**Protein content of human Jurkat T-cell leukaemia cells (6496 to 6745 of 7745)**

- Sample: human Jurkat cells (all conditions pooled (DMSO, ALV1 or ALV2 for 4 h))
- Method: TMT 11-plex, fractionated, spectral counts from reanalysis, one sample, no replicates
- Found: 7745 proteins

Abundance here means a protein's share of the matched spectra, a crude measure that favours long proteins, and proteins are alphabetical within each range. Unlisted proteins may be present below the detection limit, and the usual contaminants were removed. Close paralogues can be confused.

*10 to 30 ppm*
Gene	Protein
ABCG1	ATP-binding cassette sub-family G member 1
ABHD6	Monoacylglycerol lipase ABHD6
ADAT2	tRNA-specific adenosine deaminase 2
AGPAT3	1-acyl-sn-glycerol-3-phosphate acyltransferase gamma
AGTRAP	Type-1 angiotensin II receptor-associated protein
AHI1	Jouberin
ALG1	Chitobiosyldiphosphodolichol beta-mannosyltransferase
AMOT	Angiomotin
ANGEL1	Protein angel homolog 1
ANKRD20A1	Ankyrin repeat domain-containing protein 20A1
ANKRD36C	Ankyrin repeat domain-containing protein 36C
APPL2	DCC-interacting protein 13-beta
ARL6IP6	ADP-ribosylation factor-like protein 6-interacting protein 6
ARMC10	Armadillo repeat-containing protein 10
ATP5MF	ATP synthase F(0) complex subunit f, mitochondrial
ATP5PF	ATP synthase peripheral stalk subunit F6, mitochondrial
ATP8A1	Phospholipid-transporting ATPase IA
ATXN7L3	Ataxin-7-like protein 3
B4GALT5	Beta-1,4-galactosyltransferase 5
BBS1	BBSome complex member BBS1
BBS4	BBSome complex member BBS4
BICRAL	BRD4-interacting chromatin-remodeling complex-associated protein-like
BOLA3	BolA-like protein 3
BTBD10	BTB/POZ domain-containing protein 10
BTN2A1	Butyrophilin subfamily 2 member A1
CAMK2D	Calcium/calmodulin-dependent protein kinase type II subunit delta
CARD19	Caspase recruitment domain-containing protein 19
CBX6	Chromobox protein homolog 6
CCNY	Cyclin-Y
CD58	Lymphocyte function-associated antigen 3
CD96	T-cell surface protein tactile
CDC25A	M-phase inducer phosphatase 1
CDC26	Anaphase-promoting complex subunit CDC26
CDH2	Cadherin-2
CDK16	Cyclin-dependent kinase 16
CDK5RAP1	Mitochondrial tRNA methylthiotransferase CDK5RAP1
CEBPB	CCAAT/enhancer-binding protein beta
CENPL	Centromere protein L
CEP162	Centrosomal protein of 162 kDa
CEP57L1	Centrosomal protein CEP57L1
CEP68	Centrosomal protein of 68 kDa
CEP83	Centrosomal protein of 83 kDa
CFAP410	Cilia- and flagella-associated protein 410
CHST11	Carbohydrate sulfotransferase 11
CHSY1	Chondroitin sulfate synthase 1
CIB1	Calcium and integrin-binding protein 1
COP1	E3 ubiquitin-protein ligase COP1
COQ9	Ubiquinone biosynthesis protein COQ9, mitochondrial
COX11	Cytochrome c oxidase assembly protein COX11, mitochondrial
COX15	Heme A synthase COX15
COX16	Cytochrome c oxidase assembly protein COX16 homolog, mitochondrial
CPTP	Ceramide-1-phosphate transfer protein
DCUN1D3	DCN1-like protein 3
DEPDC5	GATOR1 complex protein DEPDC5
DLG5	Disks large homolog 5
DNAJB2	DnaJ homolog subfamily B member 2
DNAJB9	DnaJ homolog subfamily B member 9
DOCK4	Dedicator of cytokinesis protein 4
DPCD	Protein DPCD
DPF1	Zinc finger protein neuro-d4
DTX2	Probable E3 ubiquitin-protein ligase DTX2
E4F1	Transcription factor E4F1
EEF1AKMT4	EEF1A lysine methyltransferase 4
EMC10	ER membrane protein complex subunit 10
EXT2	Exostosin-2
FAM234A	Protein FAM234A
FANCM	Fanconi anemia group M protein
FBH1	F-box DNA helicase 1
FBXL6	F-box/LRR-repeat protein 6
FBXO31	F-box only protein 31
FBXO33	F-box only protein 33
FBXO41	F-box only protein 41
FBXW2	F-box/WD repeat-containing protein 2
FEM1A	Protein fem-1 homolog A
FOXM1	Forkhead box protein M1
FOXRED2	FAD-dependent oxidoreductase domain-containing protein 2
G2E3	G2/M phase-specific E3 ubiquitin-protein ligase
GARRE1	Granule associated Rac and RHOG effector protein 1
GATAD1	GATA zinc finger domain-containing protein 1
GCH1	GTP cyclohydrolase 1
GDPD1	Lysophospholipase D GDPD1
GEMIN6	Gem-associated protein 6
GLCE	D-glucuronyl C5-epimerase
GNAO1	Guanine nucleotide-binding protein G(o) subunit alpha
GNPTG	N-acetylglucosamine-1-phosphotransferase subunit gamma
GPAA1	GPI-anchor transamidase component GPAA1
GPR180	Integral membrane protein GPR180
GRPEL2	GrpE protein homolog 2, mitochondrial
GTF2A2	Transcription initiation factor IIA subunit 2
HABP2	Factor VII-activating protease
HDGFL3	Hepatoma-derived growth factor-related protein 3
HEMK2	Methyltransferase HEMK2
HERC3	Probable E3 ubiquitin-protein ligase HERC3
HIPK1	Homeodomain-interacting protein kinase 1
HMGN2	Non-histone chromosomal protein HMG-17
HUS1	Checkpoint protein HUS1
ICMT	Protein-S-isoprenylcysteine O-methyltransferase
IER3IP1	Immediate early response 3-interacting protein 1
IFFO1	Non-homologous end joining factor IFFO1
IFT22	Intraflagellar transport protein 22 homolog
IFT43	Intraflagellar transport protein 43 homolog
IFT52	Intraflagellar transport protein 52 homolog
IQCB1	IQ calmodulin-binding motif-containing protein 1
JOSD1	Josephin-1
JUNB	Transcription factor JunB
KAT2A	Histone acetyltransferase KAT2A
KCNA3	Potassium voltage-gated channel subfamily A member 3
KCTD21	BTB/POZ domain-containing protein KCTD21
KIAA0513	Uncharacterized protein KIAA0513
KLHL15	Kelch-like protein 15
KMT5A	N-lysine methyltransferase KMT5A
LAGE3	EKC/KEOPS complex subunit LAGE3
LGALS1	Galectin-1
LPGAT1	Acyl-CoA:lysophosphatidylglycerol acyltransferase 1
LRRC28	Leucine-rich repeat-containing protein 28
LRRCC1	Leucine-rich repeat and coiled-coil domain-containing protein 1
LY9	T-lymphocyte surface antigen Ly-9
LYSMD3	LysM and putative peptidoglycan-binding domain-containing protein 3
MAN1A1	Mannosyl-oligosaccharide 1,2-alpha-mannosidase IA
MARK4	MAP/microtubule affinity-regulating kinase 4
MCUB	Calcium uniporter regulatory subunit MCUb, mitochondrial
MDM2	E3 ubiquitin-protein ligase Mdm2
METTL8	tRNA N(3)-cytidine methyltransferase METTL8, mitochondrial
MEX3B	RNA-binding protein MEX3B
MITD1	MIT domain-containing protein 1
MRC2	C-type mannose receptor 2
MRNIP	MRN complex-interacting protein
MROH1	Maestro heat-like repeat-containing protein family member 1
MRPL32	Large ribosomal subunit protein bL32m
MRPL40	Large ribosomal subunit protein mL40
MSRA	Mitochondrial peptide methionine sulfoxide reductase
NAGPA	N-acetylglucosamine-1-phosphodiester alpha-N-acetylglucosaminidase
NBEAL1	Neurobeachin-like protein 1
NEIL2	Endonuclease 8-like 2
NFATC4	Nuclear factor of activated T-cells, cytoplasmic 4
NFKBIA	NF-kappa-B inhibitor alpha
NGRN	Neugrin
NR1D1	Nuclear receptor subfamily 1 group D member 1
NT5DC3	5'-nucleotidase domain-containing protein 3
NXT2	NTF2-related export protein 2
OPTN	Optineurin
OSBPL1A	Oxysterol-binding protein-related protein 1
OXNAD1	Oxidoreductase NAD-binding domain-containing protein 1
PAM16	Mitochondrial import inner membrane translocase subunit TIM16
PANK1	Pantothenate kinase 1
PARL	Presenilin-associated rhomboid-like protein, mitochondrial
PBLD	Phenazine biosynthesis-like domain-containing protein
PDE7A	High affinity 3',5'-cyclic-AMP phosphodiesterase 7A
PDZD11	PDZ domain-containing protein 11
PET100	Protein PET100 homolog, mitochondrial
PGS1	CDP-diacylglycerol--glycerol-3-phosphate 3-phosphatidyltransferase, mitochondrial
PHF13	PHD finger protein 13
PHYKPL	5-phosphohydroxy-L-lysine phospho-lyase
PIGG	GPI ethanolamine phosphate transferase 2, catalytic subunit
PLD2	Phospholipase D2
PMEPA1	Protein TMEPAI
PNKD	Probable thioesterase PNKD
POLI	DNA polymerase iota
POLR2D	DNA-directed RNA polymerase II subunit RPB4
POMGNT2	Protein O-linked-mannose beta-1,4-N-acetylglucosaminyltransferase 2
POP7	Ribonuclease P protein subunit p20
PPP1R3D	Protein phosphatase 1 regulatory subunit 3D
PRMT6	Protein arginine N-methyltransferase 6
PSMA8	Proteasome subunit alpha-type 8
PSRC1	Proline/serine-rich coiled-coil protein 1
PSTPIP1	Proline-serine-threonine phosphatase-interacting protein 1
PTK2	Focal adhesion kinase 1
PXMP2	Peroxisomal membrane protein 2
PXYLP1	2-phosphoxylose phosphatase 1
QSOX1	Sulfhydryl oxidase 1
RAB29	Ras-related protein Rab-7L1
RAB33A	Ras-related protein Rab-33A
RAD51D	DNA repair protein RAD51 homolog 4
RAP2C	Ras-related protein Rap-2c
RBFOX2	RNA binding protein fox-1 homolog 2
RBIS	Ribosomal biogenesis factor
RCAN3	Calcipressin-3
REPIN1	DNA-binding protein REPIN1
RFESD	Rieske domain-containing protein
RIMS3	Regulating synaptic membrane exocytosis protein 3
RINL	Ras and Rab interactor-like protein
RNF149	E3 ubiquitin-protein ligase RNF149
RNF7	RING-box protein 2
RPL37	Large ribosomal subunit protein eL37
RPUSD4	Pseudouridylate synthase RPUSD4, mitochondrial
RRAS	Ras-related protein R-Ras
RUNX2	Runt-related transcription factor 2
SARM1	NAD(+) hydrolase SARM1
SELPLG	P-selectin glycoprotein ligand 1
SEMA4B	Semaphorin-4B
SERINC3	Serine incorporator 3
SFXN4	Sideroflexin-4
SHARPIN	Sharpin
SIMC1	SUMO-interacting motif-containing protein 1
SLA2	Src-like-adapter 2
SLC11A2	Natural resistance-associated macrophage protein 2
SLC12A9	Solute carrier family 12 member 9
SLC25A13	Electrogenic aspartate/glutamate antiporter SLC25A13, mitochondrial
SLC25A19	Mitochondrial thiamine pyrophosphate carrier
SLC35A2	UDP-galactose translocator
SLC4A4	Electrogenic sodium bicarbonate cotransporter 1
SLC4A7	Sodium bicarbonate cotransporter 3
SMIM8	Small integral membrane protein 8
SMPD2	Sphingomyelin phosphodiesterase 2
SNRPN	Small nuclear ribonucleoprotein-associated protein N
SNX16	Sorting nexin-16
SPRED2	Sprouty-related, EVH1 domain-containing protein 2
SRGAP3	SLIT-ROBO Rho GTPase-activating protein 3
ST8SIA4	CMP-N-acetylneuraminate-poly-alpha-2,8-sialyltransferase
SUMF1	Formylglycine-generating enzyme
SUPT3H	Transcription initiation protein SPT3 homolog
SWI5	DNA repair protein SWI5 homolog
SYNJ2BP	Synaptojanin-2-binding protein
TAF1D	TATA box-binding protein-associated factor RNA polymerase I subunit D
TATDN3	Deoxyribonuclease TATDN3
TBC1D20	TBC1 domain family member 20
TGIF1	Homeobox protein TGIF1
TGOLN2	Trans-Golgi network integral membrane protein 2
TICAM1	TIR domain-containing adapter molecule 1
TMEM102	Transmembrane protein 102
TMEM205	Transmembrane protein 205
TMEM68	DGAT1/2-independent enzyme synthesizing storage lipids
TRAC	T cell receptor alpha chain constant
TRIM8	E3 ubiquitin-protein ligase TRIM8
TRMT11	tRNA (guanine(10)-N(2))-methyltransferase TRMT11
TRUB2	Pseudouridylate synthase TRUB2, mitochondrial
TSR2	Pre-rRNA-processing protein TSR2 homolog
TST	Thiosulfate sulfurtransferase
TTC31	Tetratricopeptide repeat protein 31
TUSC3	Dolichyl-diphosphooligosaccharide--protein glycosyltransferase subunit TUSC3
UQCR10	Cytochrome b-c1 complex subunit 9
UQCRH	Cytochrome b-c1 complex subunit 6, mitochondrial
VAMP4	Vesicle-associated membrane protein 4
VKORC1L1	Vitamin K epoxide reductase complex subunit 1-like protein 1
VWA5A	von Willebrand factor A domain-containing protein 5A
WDR45B	WD repeat domain phosphoinositide-interacting protein 3
XXYLT1	Xyloside xylosyltransferase 1
ZBED3	Zinc finger BED domain-containing protein 3
ZBTB5	Zinc finger and BTB domain-containing protein 5
ZDHHC20	Palmitoyltransferase ZDHHC20
ZKSCAN8	Zinc finger protein with KRAB and SCAN domains 8
ZMAT5	Zinc finger matrin-type protein 5
ZNF146	Zinc finger protein OZF
ZNF335	Zinc finger protein 335
ZNF408	Zinc finger protein 408
ZNF414	Zinc finger protein 414
ZNF579	Zinc finger protein 579
ZNF646	Zinc finger protein 646
ZNF747	Zinc finger protein 747
ZSCAN29	Zinc finger and SCAN domain-containing protein 29